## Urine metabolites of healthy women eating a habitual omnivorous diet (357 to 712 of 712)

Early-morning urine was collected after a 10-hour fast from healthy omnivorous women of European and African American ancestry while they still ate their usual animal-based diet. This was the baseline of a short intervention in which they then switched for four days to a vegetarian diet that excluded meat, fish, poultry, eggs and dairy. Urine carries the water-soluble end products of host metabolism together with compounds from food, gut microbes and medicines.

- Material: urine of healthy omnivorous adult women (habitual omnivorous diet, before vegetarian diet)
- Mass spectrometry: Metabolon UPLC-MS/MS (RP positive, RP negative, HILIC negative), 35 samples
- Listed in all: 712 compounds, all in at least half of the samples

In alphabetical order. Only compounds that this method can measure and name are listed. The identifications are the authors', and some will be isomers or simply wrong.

- gamma-Glutamylleucine
- gamma-Glutamylphenylalanine
- gamma-Glutamylthreonine
- gamma-Glutamyltyrosine
- gamma-Glutamylvaline
- Gentisic acid
- Gentisic acid 5-glucoside
- Glucaric acid
- Glucoheptose
- Gluconic acid
- Glucose
- Glucuronic acid
- Glutamic acid
- Glutamine
- Glutaric acid
- Glyceric acid
- Glycerol
- Glycerol 3-phosphate
- Glycerophosphocholine
- Glycerophosphoethanolamine
- Glycerophosphoglycerol
- Glycerophosphoinositol (tentative)
- Glycerophosphoserine (tentative)
- Glycine
- Glycochenodeoxycholic acid
- Glycochenodeoxycholic acid 3-sulfate
- Glycochenodeoxycholic acid glucuronide
- Glycocholenic acid sulfate (tentative)
- Glycocholic acid
- Glycocholic acid glucuronide
- Glycodeoxycholic acid
- Glycodeoxycholic acid 3-sulfate
- Glycohyocholic acid
- Glycolic acid
- Glycolithocholic acid sulfate (tentative)
- Glycomuricholic acid
- Glycoursodeoxycholic acid
- Guaiacol sulfate
- Guanidinosuccinic acid
- Guanidoacetic acid
- Guanine
- Guanosine
- Gulonic acid (tentative)
- Heptanoylglutamine
- Hercynine (tentative)
- Hexanoylglutamine
- Hexanoylglycine
- Hippuric acid
- Histamine
- Histidine
- Homoarginine
- Homocarnosine
- Homocitric acid
- Homocitrulline
- Homoserine
- Homostachydrine (tentative)
- Homovanillic acid
- Homovanillic acid sulfate
- Hydantoin-5-propionic acid
- Hydroquinone sulfate
- Hydroxyasparagine
- Hydroxytrimethyllysine (tentative)
- Hypotaurine
- Hypoxanthine
- Ibuprofen acyl glucuronide
- Imidazoleacetic acid
- Imidazolelactic acid
- Imidazolepropionic acid
- Indole-3-carboxaldehyde
- Indole-3-carboxylic acid
- Indoleacetic acid
- Indoleacetylcarnitine (tentative)
- Indoleacetylglutamine
- Indoleacetylglycine
- Indolelactic acid
- Indolepropionylglycine
- Indoxyl glucuronide
- Indoxyl sulfate
- Inosine
- Isobutyrylglycine
- Isocaproylglutamine
- Isocaproylglycine
- Isocitric acid
- Isocitric lactone
- Isoeugenol sulfate
- Isoleucine
- Isoleucylhydroxyproline (tentative)
- Isovalerylglutamine
- Isovalerylglycine
- Isoxanthopterin
- Kynurenic acid
- Kynurenine
- Lactic acid
- Lactose
- Lanthionine
- Leucine
- Leucylhydroxyproline (tentative)
- Levulinic acid
- Lithocholic acid sulfate
- Lysine
- m-Tyramine
- m-Tyramine sulfate
- Maleic acid
- Malic acid
- Malonic acid
- Mandelic acid
- Mannitol or Sorbitol
- Mannonic acid (tentative)
- Mannose
- Mesaconic acid
- Methionine
- Methionine sulfone
- Methionine sulfoxide
- Methyl 4-hydroxybenzoate sulfate
- Methyl indole-3-acetate
- Methylguanidine
- Methylmalonic acid
- Methylsuccinic acid
- Methylsuccinoylcarnitine
- Methylurea
- Mevalonic acid
- Mevalonolactone
- MG 16:0
- myo-Inositol
- N,N,N-Trimethyl-alanylproline betaine
- N,N-Dimethyl-5-aminovaleric acid
- N-Acetyl-1-methylhistidine (tentative)
- N-Acetyl-2-aminooctanoic acid (tentative)
- N-Acetyl-3-methylhistidine (tentative)
- N-Acetyl-beta-alanine
- N-Acetyl-S-allylcysteine
- N-Acetylalanine
- N-Acetylalliin
- N-Acetylarginine
- N-Acetylasparagine
- N-Acetylaspartic acid
- N-Acetylaspartylglutamic acid
- N-Acetylcadaverine
- N-Acetylcarnosine
- N-Acetylcitrulline
- N-Acetylcysteine
- N-Acetylglucosamine or N-Acetylgalactosamine
- N-Acetylglucosaminylasparagine
- N-Acetylglutamic acid
- N-Acetylglutamine
- N-Acetylglycine
- N-Acetylhistamine
- N-Acetylhistidine
- N-Acetylhomocitrulline
- N-Acetylisoleucine
- N-Acetylisoputreanine
- N-Acetylkynurenine
- N-Acetylleucine
- N-Acetylmethionine
- N-Acetylmethionine sulfoxide
- N-Acetylneuraminic acid
- N-Acetylphenylalanine
- N-Acetylproline
- N-Acetylputrescine
- N-Acetylpyrraline
- N-Acetylserine
- N-Acetyltaurine
- N-Acetylthreonine
- N-Acetyltryptophan
- N-Acetyltyrosine
- N-Acetylvaline
- N-Carbamoylalanine
- N-Carbamoylaspartic acid
- N-Carbamoylsarcosine
- N-Carbamoylvaline
- N-delta-Acetylornithine
- N-Formylanthranilic acid
- N-Formylmethionine
- N-Methyl-GABA
- N-Methylalanine
- N-Methylglutamic acid
- N-Methylhydantoin
- N-Methylpipecolic acid
- N-Methylproline
- N-Methyltaurine
- N-Octanoylglutamine
- N-Octanoylglycine
- N1,N12-Diacetylspermine
- N1,N8-Diacetylspermidine (tentative)
- N1-Acetylspermidine or N8-Acetylspermidine
- N1-Methyl-2-pyridone-5-carboxamide
- N1-Methyl-4-pyridone-3-carboxamide
- N2,N2-Dimethylguanine
- N2,N2-Dimethylguanosine
- N2,N5-Diacetylornithine
- N2,N6-Diacetyllysine
- N2-Acetyl-N6-methyllysine
- N2-Acetyllysine
- N2-Methylguanosine
- N3-Methyluridine
- N4-Acetylcytidine
- N6,N6,N6-Trimethyllysine
- N6,N6-Dimethyllysine
- N6-Acetyllysine
- N6-Carbamoylthreonyladenosine
- N6-Carboxymethyllysine
- N6-Methyladenosine
- N6-Methyllysine
- N6-Succinyladenosine
- Naringenin 7-glucuronide
- Neopterin
- Nicotinamide
- Nicotinamide N-oxide
- Nicotinamide riboside
- Nicotinic acid riboside
- Nonenedioic acid (tentative)
- o-Cresol sulfate
- O-Sulfotyrosine
- Orcinol sulfate
- Ornithine
- Orotic acid
- Orotidine
- Oxalic acid
- Oxindole
- p-Cresol glucuronide (tentative)
- p-Cresol sulfate
- Pantoic acid
- Pantothenic acid
- Paraxanthine
- PC 16:0/18:1
- Phe-Gly
- Phenethylamine
- Phenol glucuronide
- Phenol sulfate
- Phenylacetylalanine
- Phenylacetylglutamic acid
- Phenylacetylglutamine
- Phenylacetylglycine
- Phenylacetylhistidine
- Phenylacetylmethionine
- Phenylacetylphenylalanine
- Phenylacetylserine
- Phenylacetylthreonine
- Phenylalanine
- Phenyllactic acid
- Phenylpropionylglycine
- Phosphate
- Phosphocholine
- Phosphoethanolamine
- Picolinic acid
- Picolinoylglycine
- Pimelic acid
- Pimeloylcarnitine or 3-Methyladipoylcarnitine
- Pipecolic acid
- Piperidine
- Pregnanediol-3-glucuronide
- Pregnenediol disulfate (tentative)
- Pregnenetriol disulfate (tentative)
- Pregnenetriol sulfate (tentative)
- Prolylglycine
- Prolylhydroxyproline
- Propionylglycine
- Propyl 4-hydroxybenzoate sulfate
- Pseudouridine
- Pterin
- Pyridoxal
- Pyridoxamine
- Pyroglutamic acid
- Pyroglutamine (tentative)
- Pyrraline
- Pyruvic acid
- Quinic acid
- Quinolinic acid
- Raffinose
- Ribitol
- Riboflavin
- Ribonic acid
- Ribulonic acid or Xylulonic acid or Lyxonic acid (tentative)
- Ribulose or Xylulose
- S-Adenosylhomocysteine
- S-Adenosylmethionine
- S-Carboxymethylcysteine
- S-Methylcysteine
- S-Methylcysteine sulfoxide
- S-Methylmethionine
- S-Sulfocysteine
- Saccharin
- Salicylic acid
- Salicyluric acid
- Salicyluric acid glucuronide (tentative)
- Sarcosine
- scyllo-Inositol
- Sebacic acid
- Sedoheptulose
- Serine
- Serotonin
- SM 34:1;O2
- Spermidine
- Stachydrine
- Suberic acid
- Suberylglycine
- Succinic acid
- Succinimide
- Succinylcarnitine
- Succinylglutamine
- Sucralose
- Sucrose
- Sulfate (tentative)
- Symmetric dimethylarginine
- Syringic acid
- Syringol sulfate
- Tartaric acid
- Tartronic acid
- Taurine
- Taurochenodeoxycholic acid 3-sulfate
- Taurocholenate sulfate (tentative)
- Taurodeoxycholic acid 3-sulfate
- Taurolithocholic acid 3-sulfate
- Tauromuricholic acid
- Tetrahydrocortisol sulfate
- Theobromine
- Theophylline
- Thiamine
- Thioproline
- Threonic acid
- Threonine
- Thymine
- Thymol sulfate
- Tiglylcarnitine
- Tiglylglycine
- trans-2-Hexenoylglycine
- trans-Aconitic acid
- Tricarballylic acid
- Tridecenedioic acid (tentative)
- Trigonelline
- Trimethylamine N-oxide
- Tryptamine
- Tryptophan
- Tryptophan betaine
- Tyramine
- Tyramine O-sulfate
- Tyrosine
- Umbelliferone sulfate
- Uracil
- Urea
- Uric acid
- Uridine
- Urobilin
- Urocanic acid
- Ursocholic acid
- Valine
- Valylleucine
- Vanillactic acid
- Vanillic acid
- Vanillic alcohol sulfate
- Vanillylmandelic acid
- Xanthine
- Xanthopterin
- Xanthosine
- Xanthurenic acid
- Xylose